Title: V-type proton ATPase subunit H (ATP6V1H), Homo sapiens [Q9UI12] (entries 1 to 246 of 984)

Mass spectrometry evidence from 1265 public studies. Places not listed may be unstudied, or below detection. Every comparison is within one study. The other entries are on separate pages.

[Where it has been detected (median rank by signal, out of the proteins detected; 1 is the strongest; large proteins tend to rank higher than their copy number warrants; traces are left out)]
• brain parenchyma | #31 of 570 (1 study)
• temporal cortex | #140 of 4800 (2 studies, 100 to 180)
• iPSC-derived midbrain progenitor cells | #210 of 6700 (1 study)
• amygdala | #130 of 1700 (1 study)
• perirhinal cortex | #230 of 4900 (1 study)
• CA1 region of hippocampus | #250 of 5300 (1 study)
• hippocampal graft (Homo sapiens with Mus musculus) | #300 of 7600 (1 study)
• premotor cortex | #220 of 3700 (1 study)
• entorhinal cortex | #260 of 4800 (1 study)
• middle temporal gyrus | #230 of 3200 (1 study)
• dentate gyrus | #280 of 4900 (1 study)
• cerebral cortex | #300 of 5500 (5 studies, 210 to 650)
• brain capillary | #86 of 390 (1 study)
• sensorimotor cortex | #250 of 3200 (1 study)
• temporal lobe | #290 of 3800 (1 study)
• kidney tubules | #340 of 5000 (1 study)
• K029A cells | #400 of 6600 (1 study)
• brain | #380 of 4700 (5 studies, 260 to 1000)
• brainstem | #400 of 4000 (1 study)
• occipital cortex | #390 of 3800 (1 study)
• iPSC-derived macrophages | #420 of 4500 (4 studies, 240 to 720)
• cerebellum | #400 of 3700 (5 studies, 240 to 710)
• monocyte-derived macrophages | #410 of 3900 (10 studies, middle half 320 to 660)
• parietal cortex | #420 of 3700 (1 study)
• dorsolateral prefrontal cortex | #370 of 2800 (1 study)
• organotypic epidermis | #580 of 6700 (1 study)
• olfactory bulb | #390 of 3000 (2 studies, 320 to 460)
• retinal pigment epithelium | #600 of 7100 (1 study)
• kidney tubulointerstitium | #590 of 6800 (1 study)
• blood | #420 of 3400 (1 study)
• osteoblasts | #610 of 7100 (1 study)
• hippocampus | #470 of 4100 (4 studies, 210 to 780)
• frontal cortex | #440 of 3500 (6 studies, 360 to 530)
• microglia | #630 of 7200 (1 study)
• COR-L24 cells | #700 of 8500 (1 study)
• pancreatic β-like cell spheroids | #390 of 2400 (1 study)
• kidney cortex | #550 of 4600 (2 studies, 410 to 690)
• prefrontal cortex | #330 of 1600 (3 studies, 230 to 390)
• mature monocyte-derived dendritic cells | #500 of 3800 (1 study)
• THP-1 macrophages (Homo sapiens with Vaccinia virus) | #690 of 7200 (1 study)
• substantia nigra | #470 of 3200 (4 studies, 240 to 970)
• retina | #540 of 4100 (2 studies, 280 to 800)
• decidua | #370 of 1900 (1 study)
• mature monocyte-derived dendritic cells (Homo sapiens with human herpesvirus 2) | #530 of 3800 (1 study)
• OMM2.5 cells | #500 of 3400 (1 study)
• NCI-H660 cells | #860 of 9500 (1 study)
• paraganglioma | #520 of 3500 (1 study)
• cerebellar cortex | #340 of 1500 (1 study)
• white matter | #470 of 2600 (5 studies, 240 to 600)
• iPSC-derived neuronal cells | #820 of 7600 (1 study)
• arterial media | #240 of 670 (1 study)
• monocytes (Homo sapiens with Zika virus) | #510 of 2800 (1 study)
• monocyte-derived mature dendritic cells | #600 of 3900 (1 study)
• monocyte-derived mature dendritic cells (Homo sapiens with Human alphaherpesvirus 1) | #610 of 3900 (1 study)
• mature monocyte-derived dendritic cells (Homo sapiens with human herpesvirus 1) | #600 of 3800 (1 study)
• macrophages | #600 of 3600 (2 studies, 580 to 610)
• kidney | #540 of 3000 (9 studies, middle half 510 to 730)
• iPSC-derived microglia | #690 of 4800 (4 studies, 270 to 900)
• iris | #540 of 2800 (1 study)
• medulloblastoma tumor | #970 of 8300 (1 study)
• skin organoid epidermis | #890 of 7100 (1 study)
• monocyte-derived mature dendritic cells (Homo sapiens with Human alphaherpesvirus 2) | #670 of 3900 (1 study)
• valve interstitial cells | #940 of 7600 (1 study)
• WM239A cells | #930 of 7200 (1 study)
• TT cells | #1000 of 8100 (1 study)
• induced neurons | #870 of 5900 (5 studies, 710 to 3400)
• MNT-1 cells | #870 of 5800 (2 studies, 550 to 1200)
• iPSC-derived neurons | #950 of 6800 (6 studies, 520 to 2100)
• circulating osteoprogenitor cells | #620 of 2900 (1 study)
• NB1 cells | #1100 of 8300 (2 studies, 760 to 1400)
• pheochromocytoma cells | #700 of 3600 (1 study)
• limbal epithelial stem cells | #760 of 4100 (1 study)
• cortical organoids | #830 of 4900 (4 studies, 420 to 1100)
• 92-1 cells | #650 of 2900 (1 study)
• glioblastoma tumor | #680 of 3100 (1 study)
• tumor-associated macrophages | #840 of 4700 (2 studies, 410 to 1300)
• TEX cells | #1000 of 6800 (1 study)
• THP-1 macrophages | #860 of 4800 (9 studies, middle half 720 to 1100)
• iPSC-derived dopaminergic neurons | #1200 of 8800 (1 study)
• iPSC-derived neural cells | #1100 of 8300 (1 study)
• hepatic stellate cells | #1000 of 6400 (1 study)
• germinal vesicle oocytes | #1000 of 6000 (1 study)
• bone marrow stromal stem cells | #800 of 3700 (1 study)
• fibroblasts (Homo sapiens with human cytomegalovirus) | #1100 of 6600 (1 study)
• sonicate fluid | #690 of 2700 (1 study)
• 2-cell embryo | #1000 of 6100 (1 study)
• iPSC-derived cortical neurons | #1000 of 5500 (2 studies, 510 to 1500)
• medulla oblongata | #740 of 2900 (1 study)
• low-grade serous ovarian cancer cells | #810 of 3400 (1 study)
• motor cortex | #780 of 3000 (1 study)
• carotid atherosclerotic plaque | #940 of 4400 (1 study)
• glioblastoma cells | #1000 of 5000 (6 studies, 420 to 1700)
• synovial membrane | #1200 of 7000 (1 study)
• SK-MEL-28 cells | #1200 of 7000 (2 studies, 960 to 1400)
• coronary artery smooth muscle cells | #870 of 3600 (2 studies, 780 to 960)
• ovarian clear cell carcinoma cells | #1100 of 6100 (1 study)
• monocyte-derived dendritic cells | #670 of 2100 (1 study)
• lens | #430 of 880 (2 studies, 430 to 440)
• medulloblastoma | #1300 of 7700 (2 studies, 940 to 1600)
• craniopharyngioma | #880 of 3600 (1 study)
• UPMM3 cells | #840 of 3200 (1 study)
• BE(2)-C cells | #1100 of 5400 (2 studies, 940 to 1200)
• kidney tubular epithelial cells | #1400 of 9200 (1 study)
• neurons | #1100 of 5800 (1 study)
• cerebral thrombus | #350 of 530 (1 study)
• MEL202 R625G-DEG cells | #1300 of 7900 (1 study)
• intermediate monocytes | #980 of 4100 (1 study)
• melanoma | #1300 of 7300 (3 studies, 850 to 1400)
• iPSC-derived astrocytes | #1300 of 6800 (4 studies, 1200 to 2000)
• synovial fibroblasts | #1200 of 6000 (1 study)
• mesangial cells | #1300 of 6800 (1 study)
• TIG-3 cells | #1300 of 6700 (1 study)
• UPMM2 cells | #870 of 3000 (1 study)
• ARPE-19 cells | #1300 of 6600 (2 studies)
• double-positive cells | #1200 of 5800 (1 study)
• hTERT RPE-1 cells | #1400 of 7100 (3 studies, 1100 to 1700)
• Flp-In 293 cells | #1400 of 7700 (1 study)
• intestinal epithelial cell monolayers | #1200 of 5500 (1 study)
• pancreatic islets | #1100 of 4700 (3 studies, 700 to 2900)
• bone marrow mesenchymal stem cells | #1000 of 4000 (3 studies, 840 to 1400)
• cultured adipocytes | #1300 of 6000 (1 study)
• leukemic stem/progenitor cells | #1500 of 7800 (1 study)
• MelJuSo cells | #1400 of 6700 (1 study)
• cortical neurons | #790 of 2200 (1 study)
• fibroblasts (Homo sapiens with Murine respirovirus) | #1500 of 7300 (1 study)
• iPSC-derived endothelial cells | #1400 of 6700 (1 study)
• red blood cells | #500 of 840 (3 studies, 440 to 500)
• meninges | #900 of 2800 (2 studies, 540 to 1300)
• midbrain organoids | #1100 of 4400 (2 studies, 480 to 1800)
• VCaP cells | #1400 of 6300 (2 studies, 1300 to 1500)
• Flp-In T-REx 293 cells | #1600 of 8300 (1 study)
• tubulointerstitium | #620 of 1300 (1 study)
• MM.1S cells | #1300 of 5600 (8 studies, middle half 1200 to 2000)
• LPS141 cells | #1600 of 8200 (1 study)
• Purkinje cells | #1000 of 3400 (1 study)
• Hs68 cells | #590 of 1200 (1 study)
• olfactory neuroepithelial cells | #950 of 2900 (1 study)
• SU.86.86 cells | #1600 of 7900 (1 study)
• 3D bone model | #1000 of 3300 (1 study)
• Ewing sarcoma cells | #1500 of 7300 (1 study)
• naive pluripotent stem cells | #1200 of 4300 (1 study)
• pancreatic neuroendocrine neoplasm | #1500 of 7000 (1 study)
• melanoma tumor | #920 of 2700 (1 study)
• SK-MEL-2 cells | #1600 of 8000 (1 study)
• KBM-7 cells | #1500 of 7500 (1 study)
• iPSC-derived retinal pigment epithelium | #1500 of 7600 (1 study)
• Huh7 cells (Homo sapiens with MERS coronavirus) | #1500 of 6900 (1 study)
• bone marrow stromal cells | #950 of 2800 (2 studies, 900 to 1000)
• placenta barrier model | #1500 of 7000 (1 study)
• astrocytes | #1300 of 5600 (1 study)
• SK-N-BE(2) cells | #1500 of 6600 (2 studies, 1100 to 1800)
• 451Lu cells | #1100 of 4000 (1 study)
• HFFF2 cells (Homo sapiens with Human betaherpesvirus 5) | #1500 of 6800 (1 study)
• trophoblast stem cells | #1300 of 5200 (2 studies, 1200 to 1400)
• iPSC-derived midbrain dopaminergic neurons | #1500 of 6800 (2 studies, 760 to 2300)
• KM12SM cells | #1500 of 6700 (1 study)
• Mono-Mac-6 cells | #1400 of 6000 (1 study)
• neutrophils | #1100 of 3200 (3 studies, 970 to 1100)
• osteosarcoma cells | #1600 of 7100 (1 study)
• MCF7 and T47D cells | #1600 of 7400 (1 study)
• HFF-1 cells (Homo sapiens with Human betaherpesvirus 5) | #1300 of 5100 (1 study)
• KYSE-270 cells | #1700 of 8300 (1 study)
• UPMD2 cells | #1100 of 3200 (1 study)
• low-grade serous ovarian carcinoma cell lines | #1400 of 5500 (1 study)
• giant cell tumor of bone cells | #1600 of 7000 (1 study)
• sperm | #1300 of 5000 (5 studies, 850 to 2300)
• spinal cord | #540 of 820 (1 study)
• pancreatic tumor | #1600 of 7600 (3 studies, 1600 to 2100)
• dermal fibroblasts | #1400 of 5300 (10 studies, middle half 1200 to 1700)
• cervical squamous cell carcinoma cells | #1500 of 6300 (1 study)
• teratoma | #1100 of 3400 (1 study)
• THP-1 cells (Homo sapiens with Semliki Forest virus) | #1300 of 4900 (1 study)
• trophectoderm-like cells | #1800 of 8600 (1 study)
• Merkel cell carcinoma xenograft tumor (Homo sapiens with Mus musculus) | #2000 of 11000 (1 study)
• prostate | #1300 of 4700 (2 studies, 1100 to 1600)
• JHOC-5 cells | #1600 of 6900 (2 studies, 1400 to 1800)
• granulosa cells | #1200 of 4000 (4 studies, 1100 to 3100)
• pleura | #1500 of 5500 (1 study)
• K562 cells | #1500 of 5900 (23 studies, middle half 1200 to 2100)
• BJ fibroblasts | #980 of 2500 (1 study)
• U1 cells (Homo sapiens with Human immunodeficiency virus 1) | #1600 of 6400 (1 study)
• Tig120 fibroblasts | #1200 of 3500 (1 study)
• skin | #1200 of 3600 (8 studies, middle half 800 to 1500)
• tear fluid | #960 of 2400 (5 studies, 680 to 1200)
• OCI-Ly1 cells | #1800 of 7900 (1 study)
• type 1 skeletal muscle fibers | #870 of 1900 (1 study)
• peripheral blood leukemia cells | #1500 of 5600 (3 studies, 1500 to 1600)
• Ewing sarcoma xenograft tumors (Homo sapiens with Mus musculus) | #1500 of 5600 (1 study)
• brain organoids (Homo sapiens with Oropouche virus) | #1500 of 5200 (1 study)
• SK-BR-3 cells | #1500 of 5600 (3 studies, 1200 to 2400)
• QBI-293 cells | #1700 of 7000 (1 study)
• A673 cells | #1600 of 5900 (2 studies, 1100 to 2000)
• MCF10A cells | #1600 of 6300 (7 studies, 1100 to 2000)
• chorionic villi | #790 of 1500 (1 study)
• HEK293T cells (Homo sapiens with Severe acute respiratory syndrome coronavirus 2) | #1500 of 5200 (1 study)
• pancreatic duct-like organoids | #1500 of 5200 (2 studies, 1400 to 1500)
• renal proximal tubular epithelial cells | #1800 of 7500 (1 study)
• keratinocytes | #1300 of 4100 (6 studies, 750 to 2000)
• LS180 cells | #2100 of 11000 (1 study)
• SKM-1 cells | #1600 of 6000 (1 study)
• blood neutrophils | #1300 of 3800 (9 studies, middle half 1000 to 1500)
• PL-21 cells | #1600 of 5700 (1 study)
• QH cells | #1200 of 3500 (1 study)
• SK-N-BE(2)-C cells | #1400 of 4700 (1 study)
• high-grade glioma | #1200 of 3500 (2 studies, 880 to 1500)
• adipose tissue mast cells | #1100 of 3000 (1 study)
• cultured breast cell line | #1700 of 6900 (1 study)
• peripheral blood leukocytes | #1300 of 4100 (1 study)
• cancer-associated fibroblasts | #1700 of 6700 (2 studies, 1600 to 1800)
• MDA-MB-415 cells | #1300 of 4000 (1 study)
• lung tumor | #1400 of 4700 (5 studies, 1300 to 2200)
• monocytes | #1100 of 2900 (4 studies, 470 to 1400)
• SW1463 cells | #1900 of 8600 (1 study)
• mesenchymal stem cells | #1400 of 4800 (4 studies, 1300 to 3200)
• MM6 cells | #1600 of 5900 (1 study)
• LNCaP cells | #1600 of 6000 (7 studies, 1200 to 2200)
• KG-1 cells | #1600 of 6000 (1 study)
• renal proximal tubular epithelial cells (Homo sapiens with BK polyomavirus) | #1800 of 7500 (1 study)
• T24 cells | #1800 of 7700 (2 studies, 1400 to 2300)
• A549 cells (Homo sapiens with Simian adenovirus Y25 with Severe acute respiratory syndrome coronavirus 2) | #1700 of 6400 (1 study)
• articular chondrocytes | #1800 of 7200 (1 study)
• WaGa cells (Homo sapiens with Merkel cell polyomavirus) | #1400 of 4200 (1 study)
• cerebral organoids | #1600 of 5700 (8 studies, middle half 1100 to 2200)
• mammary epithelial and breast cancer cell lines | #1400 of 4300 (1 study)
• MRC-5 cells (Homo sapiens with Simian adenovirus Y25 with Severe acute respiratory syndrome coronavirus 2) | #1600 of 5900 (1 study)
• esophagus | #1400 of 4600 (4 studies, 970 to 2500)
• telencephalic organoids | #1600 of 5900 (1 study)
• EOL-1 cells | #1600 of 5900 (1 study)
• acute myeloid leukemia cells | #1400 of 4300 (1 study)
• HCCLM3 cells | #1600 of 5800 (1 study)
• induced hepatocytes | #1600 of 5900 (1 study)
• brainstem organoids | #1200 of 3000 (1 study)
• skin-derived mast cells | #1400 of 4100 (1 study)
• HFFF-TERT fibroblasts (Homo sapiens with Human betaherpesvirus 5) | #1800 of 7000 (2 studies, 1100 to 2500)
• vertebra | #1600 of 5700 (1 study)
• epidermis of skin equivalent | #1300 of 3700 (1 study)
• bone marrow reticulocytes | #900 of 1700 (1 study)
• SNU-475 cells | #690 of 1000 (1 study)
• astrocytes (Homo sapiens with Severe acute respiratory syndrome coronavirus 2) | #1600 of 5600 (1 study)
• pericytes | #1700 of 6500 (1 study)
• U-87 MG cells | #1600 of 5200 (4 studies, 1300 to 2300)
• KG-1a cells | #1700 of 6000 (1 study)
• Panc 10.05 cells | #1600 of 5500 (1 study)
• MOLM-13 cells | #1700 of 5800 (3 studies, 1200 to 2300)
• U937 cells | #1600 of 5400 (6 studies, 460 to 2100)
• PNT1A cells | #1600 of 5300 (1 study)